**ppiB – Peptidyl-prolyl cis-trans isomerase B, Escherichia coli**

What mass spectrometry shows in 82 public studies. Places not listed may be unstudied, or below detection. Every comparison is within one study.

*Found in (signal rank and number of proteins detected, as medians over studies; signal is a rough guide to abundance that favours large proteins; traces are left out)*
* cultured cells (Escherichia coli with Escherichia phage hildybeyeler); #160 of 2400 (1 study)
* cultured cells (Escherichia coli with Escherichia virus T7); #210 of 2700 (1 study)
* cultured cells; #230 of 1600 (72 studies, middle half 180 to 300)
* biofilm; #290 of 2100 (2 studies, 270 to 300)
* cultured cells (Escherichia coli with Eggerthella lenta); #250 of 1300 (1 study)
* adhered cells; #240 of 1000 (1 study)
* cultured cells (Escherichia coli with Piromyces finnis); #540 of 1600 (1 study)
* SNU-C5 cells (Homo sapiens with Escherichia coli); #5000 of 9100 (1 study)

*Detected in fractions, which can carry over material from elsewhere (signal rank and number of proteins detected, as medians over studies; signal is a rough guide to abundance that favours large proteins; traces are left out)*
* cultured cells, soluble fraction; #140 of 2100 (1 study)
* culture medium (Escherichia phage lambda with Escherichia coli); #230 of 1500 (1 study)
* cultured cells, Tris-soluble fraction; #180 of 830 (1 study)
* cultured cells, insoluble fraction; #380 of 2000 (2 studies, 200 to 550)
* cultured cells, 20S particles; #320 of 1100 (1 study)

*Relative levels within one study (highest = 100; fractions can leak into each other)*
* fractions of cultured cells: Tris-soluble fraction 100

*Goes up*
* editing-deficient IleRS vs wild-type IleRS, both with clpB deletion and valine added [Escherichia coli K-12 cells]: 1.6x (n=4)
* norvaline added vs no addition, editing-deficient IleRS [Escherichia coli K-12 cells]: 1.6x (n=4)
* 5x rnpA49 amplification vs rnpA49 parent, both at 40 C [Escherichia coli K-12 MG1655 cultures]: 1.7x (n=2)
* EPEC-0 infection (2 h) vs uninfected [human SNU-C5 colorectal cancer cells]: 7.4x (n=2)
* EPEC-1 infection (2 h) vs uninfected [human SNU-C5 colorectal cancer cells]: 34x (n=2)
* EPEC-2 infection (2 h) vs uninfected [human SNU-C5 colorectal cancer cells]: 29x (n=2)
* EPEC-1 TirAA infection (2 h) vs uninfected [human SNU-C5 colorectal cancer cells]: 42x (n=2)

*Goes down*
* periplasmic hGH production (DsbA signal peptide) vs empty vector [Escherichia coli W3110 Δrha cells carrying a rhamnose-inducible expression vector, grown in LB]: quantified only in empty vector (n=3)
* periplasmic hGH production (PhoA signal peptide) vs empty vector [Escherichia coli W3110 Δrha cells carrying a rhamnose-inducible expression vector, grown in LB]: quantified only in empty vector (n=3)
* 90 min outgrowth vs stationary phase (0 min) [Escherichia coli K-12 cells growing in LB]: 3.9x (n=2)
* evolved K4Me1 vs K4e parental strain, during mevalonate production [engineered formatotrophic Escherichia coli K4 strains carrying the mevalonate pathway plasmid]: 1.6x (n=4)
* evolved K4Me2 vs K4e parental strain, during mevalonate production [engineered formatotrophic Escherichia coli K4 strains carrying the mevalonate pathway plasmid]: 1.8x (n=4)

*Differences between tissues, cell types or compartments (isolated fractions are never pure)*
* outer membrane vesicles vs parent whole bacteria [Escherichia coli cultured cells]: 8.1x lower (n=3)